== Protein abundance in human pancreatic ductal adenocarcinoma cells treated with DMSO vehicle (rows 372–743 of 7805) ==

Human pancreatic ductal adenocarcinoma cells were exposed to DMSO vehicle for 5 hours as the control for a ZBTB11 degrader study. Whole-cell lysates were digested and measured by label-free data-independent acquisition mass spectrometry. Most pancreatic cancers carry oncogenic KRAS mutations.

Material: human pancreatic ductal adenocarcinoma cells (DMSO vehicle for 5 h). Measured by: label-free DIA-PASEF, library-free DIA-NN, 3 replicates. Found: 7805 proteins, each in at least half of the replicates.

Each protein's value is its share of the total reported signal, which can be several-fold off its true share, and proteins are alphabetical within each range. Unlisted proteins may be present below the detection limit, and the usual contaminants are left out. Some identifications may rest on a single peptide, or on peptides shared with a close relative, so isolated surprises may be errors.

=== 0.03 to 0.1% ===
• Alanine--tRNA ligase, cytoplasmic (AARS1)
• Medium-chain specific acyl-CoA dehydrogenase, mitochondrial (ACADM)
• Very long-chain specific acyl-CoA dehydrogenase, mitochondrial (ACADVL)
• Aconitate hydratase, mitochondrial (ACO2)
• Alpha-actinin-1 (ACTN1)
• Apoptosis-inducing factor 1, mitochondrial (AIFM1)
• Adenylate kinase isoenzyme 1 (AK1)
• Alpha-aminoadipic semialdehyde dehydrogenase (ALDH7A1)
• Fructose-bisphosphate aldolase C (ALDOC)
• Annexin A11 (ANXA11)
• AP-2 complex subunit sigma (AP2S1)
• Apoptosis inhibitor 5 (API5)
• Adipocyte plasma membrane-associated protein (APMAP)
• ADP-ribosylation factor 3 (ARF3/ARF1)
• Sodium/potassium-transporting ATPase subunit beta-1 (ATP1B1)
• ATP synthase F(1) complex subunit gamma, mitochondrial (ATP5F1C)
• ATP synthase F(0) complex subunit e, mitochondrial (ATP5ME)
• B-cell receptor-associated protein 31 (BCAP31)
• Calcyclin-binding protein (CACYBP)
• Multifunctional protein CAD (CAD)
• Cullin-associated NEDD8-dissociated protein 1 (CAND1)
• Carbonyl reductase [NADPH] 1 (CBR1)
• Chromobox protein homolog 3 (CBX3)
• Cell cycle and apoptosis regulator protein 2 (CCAR2)
• Cell division control protein 42 homolog (CDC42)
• Cysteine and histidine-rich domain-containing protein 1 (CHORDC1)
• Coatomer subunit beta (COPB1)
• Cathepsin Z (CTSZ)
• Protein CutA (CUTA)
• Cytochrome c (CYCS)
• Aspartate--tRNA ligase, cytoplasmic (DARS1)
• ATP-dependent RNA helicase DDX18 (DDX18)
• Probable ATP-dependent RNA helicase DDX27 (DDX27)
• Probable ATP-dependent RNA helicase DDX47 (DDX47)
• Protein DEK (DEK)
• ATP-dependent RNA helicase DHX15 (DHX15)
• Dihydrolipoyllysine-residue acetyltransferase component of pyruvate dehydrogenase complex, mitochondrial (DLAT)
• Dihydrolipoyllysine-residue succinyltransferase component of 2-oxoglutarate dehydrogenase complex, mitochondrial (DLST)
• Delta(3,5)-Delta(2,4)-dienoyl-CoA isomerase, mitochondrial (ECH1)
• 116 kDa U5 small nuclear ribonucleoprotein component (EFTUD2)
• Eukaryotic translation initiation factor 3 subunit B (EIF3B)
• Eukaryotic translation initiation factor 3 subunit F (EIF3F)
• Eukaryotic translation initiation factor 4H (EIF4H)
• Eukaryotic translation initiation factor 5B (EIF5B)
• Eukaryotic translation initiation factor 6 (EIF6)
• Emerin (EMD)
• Bifunctional glutamate/proline--tRNA ligase (EPRS1)
• Enhancer of rudimentary homolog (ERH)
• Endoplasmic reticulum resident protein 29 (ERP29)
• Electron transfer flavoprotein subunit alpha, mitochondrial (ETFA)
• Ezrin (EZR)
• FAS-associated factor 2 (FAF2)
• Phenylalanine--tRNA ligase alpha subunit (FARSA)
• Peptidyl-prolyl cis-trans isomerase FKBP3 (FKBP3)
• Ferritin light chain (FTL)
• RNA-binding protein FUS (FUS)
• Glycine--tRNA ligase (GARS1)
• Glutamate--cysteine ligase regulatory subunit (GCLM)
• GMP synthase [glutamine-hydrolyzing] (GMPS)
• Vigilin (HDLBP)
• HLA class I histocompatibility antigen, A alpha chain (HLA-A)
• High mobility group protein B1 (HMGB1)
• Heterogeneous nuclear ribonucleoprotein D-like (HNRNPDL)
• Heterogeneous nuclear ribonucleoprotein R (HNRNPR)
• Heat shock protein 105 kDa (HSPH1)
• Insulin-like growth factor 2 mRNA-binding protein 3 (IGF2BP3)
• Importin-7 (IPO7)
• KH domain-containing, RNA-binding, signal transduction-associated protein 1 (KHDRBS1)
• Kinectin (KTN1)
• Cytosol aminopeptidase (LAP3)
• La-related protein 1 (LARP1)
• Vesicular integral-membrane protein VIP36 (LMAN2)
• Lon protease homolog, mitochondrial (LONP1)
• Leucine-rich repeat-containing protein 59 (LRRC59)
• Microtubule-associated protein 4 (MAP4)
• S-adenosylmethionine synthase isoform type-2 (MAT2A)
• Methylcrotonoyl-CoA carboxylase beta chain, mitochondrial (MCCC2)
• DNA replication licensing factor MCM5 (MCM5)
• DNA replication licensing factor MCM7 (MCM7)
• Large ribosomal subunit protein uL22m (MRPL22)
• Protein LYRIC (MTDH)
• C-1-tetrahydrofolate synthase, cytoplasmic (MTHFD1)
• Bifunctional methylenetetrahydrofolate dehydrogenase/cyclohydrolase, mitochondrial (MTHFD2)
• Major vault protein (MVP)
• Myeloid-associated differentiation marker (MYADM)
• Myb-binding protein 1A (MYBBP1A)
• Myosin-10 (MYH10)
• Myosin regulatory light chain 12B (MYL12B/MYL12A)
• Myosin light polypeptide 6 (MYL6)
• Nicotinamide phosphoribosyltransferase (NAMPT)
• Asparagine--tRNA ligase, cytoplasmic (NARS1)
• Nuclear autoantigenic sperm protein (NASP)
• NAD(P)H-hydrate epimerase (NAXE)
• Puromycin-sensitive aminopeptidase (NPEPPS)
• RNA cytosine C(5)-methyltransferase NSUN2 (NSUN2)
• Cleavage and polyadenylation specificity factor subunit 5 (NUDT21)
• ADP-sugar pyrophosphatase (NUDT5)
• Ubiquitin thioesterase OTUB1 (OTUB1)
• Polyadenylate-binding protein 2 (PABPN1)
• Platelet-activating factor acetylhydrolase IB subunit alpha1 (PAFAH1B3)
• Poly(rC)-binding protein 2 (PCBP2)
• 28 kDa heat- and acid-stable phosphoprotein (PDAP1)
• Pyruvate dehydrogenase E1 component subunit beta, mitochondrial (PDHB)
• ATP-dependent 6-phosphofructokinase, platelet type (PFKP)
• 6-phosphogluconolactonase (PGLS)
• 5-phosphohydroxy-L-lysine phospho-lyase (PHYKPL)
• Multifunctional procollagen lysine hydroxylase and glycosyltransferase LH3 (PLOD3)
• Protein phosphatase 1G (PPM1G)
• Peroxiredoxin-4 (PRDX4)
• Pre-mRNA-processing-splicing factor 8 (PRPF8)
• PC4 and SFRS1-interacting protein (PSIP1)
• Proteasome subunit alpha type-3 (PSMA3)
• Proteasome subunit alpha type-5 (PSMA5)
• Proteasome subunit beta type-4 (PSMB4)
• Proteasome subunit beta type-6 (PSMB6)
• 26S proteasome non-ATPase regulatory subunit 1 (PSMD1)
• 26S proteasome non-ATPase regulatory subunit 7 (PSMD7)
• Serine/threonine-protein phosphatase 2A activator (PTPA)
• Pyrroline-5-carboxylate reductase 2 (PYCR2)
• Ras-related protein Rab-27B (RAB27B)
• Ras-related protein Rab-5C (RAB5C)
• Ras-related C3 botulinum toxin substrate 1 (RAC1)
• RNA-binding protein Raly (RALY)
• Ras-related protein Rap-2b (RAP2B)
• RNA-binding protein 14 (RBM14)
• Protein RCC2 (RCC2)
• Receptor expression-enhancing protein 5 (REEP5)
• Transforming protein RhoA (RHOA)
• Ribonuclease inhibitor (RNH1)
• Large ribosomal subunit protein uL22 (RPL17)
• Large ribosomal subunit protein uL3 (RPL3)
• Large ribosomal subunit protein eL32 (RPL32)
• Large ribosomal subunit protein eL43 (RPL37A)
• Small ribosomal subunit protein eS17 (RPS17)
• Small ribosomal subunit protein eS1 (RPS3A)
• Small ribosomal subunit protein eS7 (RPS7)
• Protein S100-A13 (S100A13)
• Scaffold attachment factor B2 (SAFB2)
• Succinate dehydrogenase [ubiquinone] iron-sulfur subunit, mitochondrial (SDHB)
• Splicing factor 3B subunit 2 (SF3B2)
• Splicing factor, proline- and glutamine-rich (SFPQ)
• Sideroflexin-1 (SFXN1)
• NAD-dependent protein deacylase sirtuin-5, mitochondrial (SIRT5)
• Large neutral amino acids transporter small subunit 1 (SLC7A5)
• SRA stem-loop-interacting RNA-binding protein, mitochondrial (SLIRP)
• Staphylococcal nuclease domain-containing protein 1 (SND1)
• U5 small nuclear ribonucleoprotein 200 kDa helicase (SNRNP200)
• U2 small nuclear ribonucleoprotein A' (SNRPA1)
• Spermidine synthase (SRM)
• Serine/arginine-rich splicing factor 6 (SRSF6)
• Serine/arginine-rich splicing factor 7 (SRSF7)
• Serine-threonine kinase receptor-associated protein (STRAP)
• Transgelin-2 (TAGLN2)
• Tubulin-specific chaperone A (TBCA)
• Treacle protein (TCOF1)
• Lamina-associated polypeptide 2, isoform alpha (TMPO)
• Thioredoxin-related transmembrane protein 1 (TMX1)
• DNA topoisomerase 1 (TOP1)
• Torsin-1A-interacting protein 1 (TOR1AIP1)
• Tumor protein D54 (TPD52L2)
• SUMO-conjugating enzyme UBC9 (UBE2I)
• NEDD8-conjugating enzyme Ubc12 (UBE2M)
• Ubiquilin-1 (UBQLN1)
• Vacuolar protein sorting-associated protein 26A (VPS26A)
• Vacuolar protein sorting-associated protein 4B (VPS4B)
• WD repeat-containing protein 1 (WDR1)
• 14-3-3 protein eta (YWHAH)

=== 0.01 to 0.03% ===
• ATP-binding cassette sub-family E member 1 (ABCE1)
• 3-ketoacyl-CoA thiolase, mitochondrial (ACAA2)
• Actin-related protein 3 (ACTR3)
• Double-stranded RNA-specific adenosine deaminase (ADAR)
• Acireductone dioxygenase (ADI1)
• Adipose-secreted signaling protein (ADISSP)
• Protein AHNAK2 (AHNAK2)
• Aminoacyl tRNA synthase complex-interacting multifunctional protein 1 (AIMP1)
• Aminoacyl tRNA synthase complex-interacting multifunctional protein 2 (AIMP2)
• Aldo-keto reductase family 1 member C1 (AKR1C1)
• Retinaldehyde dehydrogenase 3 (ALDH1A3)
• 4-trimethylaminobutyraldehyde dehydrogenase (ALDH9A1)
• THO complex subunit 4 (ALYREF)
• Serine/threonine-protein phosphatase 6 regulatory ankyrin repeat subunit A (ANKRD28)
• Acidic leucine-rich nuclear phosphoprotein 32 family member A (ANP32A)
• AP-2 complex subunit alpha-1 (AP2A1)
• AP-2 complex subunit mu (AP2M1)
• Coatomer subunit delta (ARCN1)
• ADP-ribosylation factor 6 (ARF6)
• Actin-related protein 2/3 complex subunit 1B (ARPC1B)
• Actin-related protein 2/3 complex subunit 4 (ARPC4)
• Probable bifunctional dTTP/UTP pyrophosphatase/methyltransferase protein (ASMTL)
• Asparagine synthetase [glutamine-hydrolyzing] (ASNS)
• Sodium/potassium-transporting ATPase subunit beta-3 (ATP1B3)
• ATP synthase F(1) complex subunit delta, mitochondrial (ATP5F1D)
• Biliverdin reductase A (BLVRA)
• BolA-like protein 2 (BOLA2)
• Transcription factor BTF3 (BTF3)
• Mitotic checkpoint protein BUB3 (BUB3)
• eIF5-mimic protein 2 (BZW1)
• Calumenin (CALU)
• Calpain-1 catalytic subunit (CAPN1)
• F-actin-capping protein subunit beta (CAPZB)
• T-complex protein 1 subunit epsilon (CCT5)
• Hsp90 co-chaperone Cdc37 (CDC37)
• Cyclin-dependent kinase 8 (CDK8)
• Choline/ethanolaminephosphotransferase 1 (CEPT1)
• Clustered mitochondria protein homolog (CLUH)
• 2',3'-cyclic-nucleotide 3'-phosphodiesterase (CNP)
• Coatomer subunit alpha (COPA)
• Exportin-2 (CSE1L)
• Casein kinase II subunit beta (CSNK2B)
• Lysosomal protective protein (CTSA)
• Aspartate--tRNA ligase, mitochondrial (DARS2)
• Probable ATP-dependent RNA helicase DDX17 (DDX17)
• ATP-dependent RNA helicase DDX24 (DDX24)
• ATP-dependent RNA helicase DDX39A (DDX39A)
• Probable ATP-dependent RNA helicase DDX46 (DDX46)
• 2,4-dienoyl-CoA reductase [(3E)-enoyl-CoA-producing], mitochondrial (DECR1)
• DNA fragmentation factor subunit alpha (DFFA)
• DnaJ homolog subfamily A member 1 (DNAJA1)
• DnaJ homolog subfamily C member 2 (DNAJC2)
• Dynamin-1-like protein (DNM1L)
• Enoyl-CoA delta isomerase 1, mitochondrial (ECI1)
• Eukaryotic translation elongation factor 1 epsilon-1 (EEF1E1)
• Eukaryotic translation initiation factor 1A, X-chromosomal (EIF1AX)
• Eukaryotic translation initiation factor 3 subunit C (EIF3C)
• Eukaryotic translation initiation factor 3 subunit E (EIF3E)
• Eukaryotic translation initiation factor 3 subunit G (EIF3G)
• Eukaryotic translation initiation factor 3 subunit L (EIF3L)
• Eukaryotic translation initiation factor 5 (EIF5)
• Endoplasmic reticulum resident protein 44 (ERP44)
• S-formylglutathione hydrolase (ESD)
• Electron transfer flavoprotein subunit beta (ETFB)
• RNA-binding protein EWS (EWSR1)
• NADPH:adrenodoxin oxidoreductase, mitochondrial (FDXR)
• Fumarate hydratase, mitochondrial (FH)
• Galactokinase (GALK1)
• Stalled ribosome sensor GCN1 (GCN1)
• Elongation factor G, mitochondrial (GFM1)
• Glyoxalase domain-containing protein 4 (GLOD4)
• Retinoic acid-induced protein 3 (GPRC5A)
• GrpE protein homolog 1, mitochondrial (GRPEL1)
• Glutathione S-transferase kappa 1 (GSTK1)
• General transcription factor II-I (GTF2I)
• GTP-binding protein 4 (GTPBP4)
• Histone H1.10 (H1-10)
• Histone H3.1t (H3-4)
• Holocytochrome c-type synthase (HCCS)
• HEAT repeat-containing protein 1 (HEATR1)
• Beta-hexosaminidase subunit beta (HEXB)
• 3-hydroxyisobutyrate dehydrogenase, mitochondrial (HIBADH)
• Adenosine 5'-monophosphoramidase HINT2 (HINT2)
• Hexokinase-1 (HK1)
• High mobility group protein HMG-I/HMG-Y (HMGA1)
• High mobility group protein B2 (HMGB2)
• Heterogeneous nuclear ribonucleoprotein H3 (HNRNPH3)
• Hippocalcin-like protein 1 (HPCAL1)
• Hypoxanthine-guanine phosphoribosyltransferase (HPRT1)
• Peroxisomal multifunctional enzyme type 2 (HSD17B4)
• Heat shock 70 kDa protein 14 (HSPA14)
• Hypoxia up-regulated protein 1 (HYOU1)
• Isoleucine--tRNA ligase, mitochondrial (IARS2)
• MICOS complex subunit MIC60 (IMMT)
• Inosine-5'-monophosphate dehydrogenase 2 (IMPDH2)
• Importin-4 (IPO4)
• Inositol-3-phosphate synthase 1 (ISYNA1)
• Integrin beta-1 (ITGB1)
• Kinesin-1 heavy chain (KIF5B)
• Importin subunit alpha-1 (KPNA2)
• Mitochondrial proton/calcium exchanger protein (LETM1)
• Protein ERGIC-53 (LMAN1)
• Leukotriene A-4 hydrolase (LTA4H)
• Acyl-protein thioesterase 1 (LYPLA1)
• NAD-dependent malic enzyme, mitochondrial (ME2)
• Large ribosomal subunit protein mL37 (MRPL37)
• Large ribosomal subunit protein mL39 (MRPL39)
• Metallothionein-1E (MT1E)
• NADH dehydrogenase [ubiquinone] 1 alpha subcomplex subunit 9, mitochondrial (NDUFA9)
• Protein Niban 2 (NIBAN2)
• Nucleolar protein 56 (NOP56)
• Nucleoplasmin-3 (NPM3)
• Nuclear migration protein nudC (NUDC)
• Acyl-coenzyme A diphosphatase NUDT19 (NUDT19)
• Nuclear pore complex protein Nup93 (NUP93)
• Platelet-activating factor acetylhydrolase IB subunit alpha2 (PAFAH1B2)
• Poly [ADP-ribose] polymerase 1 (PARP1)
• Phosphoenolpyruvate carboxykinase [GTP], mitochondrial (PCK2)
• Proliferating cell nuclear antigen (PCNA)
• Programmed cell death protein 5 (PDCD5)
• Prefoldin subunit 2 (PFDN2)
• Profilin-2 (PFN2)
• Serine/threonine-protein phosphatase PGAM5, mitochondrial (PGAM5)
• Mitochondrial-processing peptidase subunit alpha (PMPCA)
• Mitochondrial-processing peptidase subunit beta (PMPCB)
• NADPH--cytochrome P450 reductase (POR)
• Peptidyl-prolyl cis-trans isomerase F, mitochondrial (PPIF)
• Serine/threonine-protein phosphatase PP1-alpha catalytic subunit (PPP1CA)
• Serine/threonine-protein phosphatase 2A catalytic subunit beta isoform (PPP2CB)
• Serine/threonine-protein phosphatase 2A 55 kDa regulatory subunit B alpha isoform (PPP2R2A)
• Glucosidase 2 subunit beta (PRKCSH)
• Protein arginine N-methyltransferase 1 (PRMT1)
• Pre-mRNA-processing factor 6 (PRPF6)
• Phosphoserine aminotransferase (PSAT1)
• Proteasome subunit alpha type-2 (PSMA2)
• 26S proteasome regulatory subunit 6A (PSMC3)
• 26S proteasome non-ATPase regulatory subunit 11 (PSMD11)
• 26S proteasome non-ATPase regulatory subunit 13 (PSMD13)
• 26S proteasome non-ATPase regulatory subunit 14 (PSMD14)
• 26S proteasome non-ATPase regulatory subunit 2 (PSMD2)
• 26S proteasome non-ATPase regulatory subunit 3 (PSMD3)
• Proteasome activator complex subunit 3 (PSME3)
• Phosphoserine phosphatase (PSPH)
• Prothymosin alpha (PTMA)
• Pyrroline-5-carboxylate reductase 1, mitochondrial (PYCR1)
• Glutamine--tRNA ligase (QARS1)
• UV excision repair protein RAD23 homolog B (RAD23B)
• Ran-specific GTPase-activating protein (RANBP1)
• Arginine--tRNA ligase, cytoplasmic (RARS1)
• RNA-binding protein 39 (RBM39)
• Regulator of chromosome condensation (RCC1)
• ATP-dependent DNA helicase Q1 (RECQL)
• 2-iminobutanoate/2-iminopropanoate deaminase (RIDA)
• RNA-binding protein with serine-rich domain 1 (RNPS1)
• Large ribosomal subunit protein uL16 (RPL10)
• Large ribosomal subunit protein eL21 (RPL21)
• Large ribosomal subunit protein eL28 (RPL28)
• Large ribosomal subunit protein eL38 (RPL38)
• Large ribosomal subunit protein uL18 (RPL5)
• Ribosomal protein uL30-like (RPL7L1)
• Small ribosomal subunit protein uS10 (RPS20)
• Small ribosomal subunit protein eS27 (RPS27)
• Ribosomal RNA processing protein 1 homolog A (RRP1)
• Ribosome biogenesis regulatory protein homolog (RRS1)
• Secretory carrier-associated membrane protein 3 (SCAMP3)
• Protein transport protein Sec23A (SEC23A)
• Protein transport protein Sec61 subunit beta (SEC61B)
• Septin-2 (SEPTIN2)
• Septin-9 (SEPTIN9)
• SERPINE1 mRNA-binding protein 1 (SERBP1)
• Alpha-1-antichymotrypsin (SERPINA3)
• Leukocyte elastase inhibitor (SERPINB1)
• S-phase kinase-associated protein 1 (SKP1)
• Small nuclear ribonucleoprotein F (SNRPF)
• NHP2-like protein 1 (SNU13)
• Sorting nexin-1 (SNX1)
• Sepiapterin reductase (SPR)
• Signal recognition particle 14 kDa protein (SRP14)
• Signal recognition particle 9 kDa protein (SRP9)
• Surfeit locus protein 4 (SURF4)
• Synaptophysin-like protein 1 (SYPL1)
• Transducin beta-like protein 3 (TBL3)
• Transcription elongation factor A protein 1 (TCEA1)
• Transcription factor A, mitochondrial (TFAM)
• Thyroid hormone receptor-associated protein 3 (THRAP3)
• Mitochondrial import inner membrane translocase subunit TIM50 (TIMM50)
• Talin-1 (TLN1)
• Transportin-1 (TNPO1)
• DNA topoisomerase 2-alpha (TOP2A)
• Tropomyosin beta chain (TPM2)
• Tropomyosin alpha-4 chain (TPM4)
• Transformer-2 protein homolog alpha (TRA2A)
• Multifunctional methyltransferase subunit TRM112-like protein (TRMT112)
• Translin (TSN)
• Thioredoxin domain-containing protein 17 (TXNDC17)
• Thioredoxin-like protein 1 (TXNL1)
• SUMO-activating enzyme subunit 2 (UBA2)
• Ubiquitin-conjugating enzyme E2 K (UBE2K)
• Cytochrome b-c1 complex subunit 2, mitochondrial (UQCRC2)
• Valine--tRNA ligase (VARS1)
• Vacuolar ATPase assembly integral membrane protein VMA21 (VMA21)
• Vacuolar protein sorting-associated protein 29 (VPS29)
• Vacuolar protein sorting-associated protein 35 (VPS35)
• Tyrosine--tRNA ligase, cytoplasmic (YARS1)
• Zinc finger RNA-binding protein (ZFR)